Antitoxin MqsA (mqsA) in Escherichia coli

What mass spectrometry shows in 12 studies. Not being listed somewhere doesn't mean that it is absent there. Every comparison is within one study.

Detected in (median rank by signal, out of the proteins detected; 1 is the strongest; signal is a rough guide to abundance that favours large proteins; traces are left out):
- cultured cells — no. 1400 of 2300 (9 studies, middle half 1200 to 1600)
- cultured cells (Escherichia coli with Escherichia virus T7) — no. 1700 of 2700 (1 study)

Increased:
- Escherichia coli K-12 MG1655 cells grown in Gutnick minimal medium and nitrogen-starved for 24 h; hfq deletion vs wild type: 1.3× (n=3)

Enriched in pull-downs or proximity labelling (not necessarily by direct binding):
- soluble lysate of Escherichia coli on Ni-NTA columns; Resc4 pull-down vs column without bait: quantified only in Resc4 bait (n=2)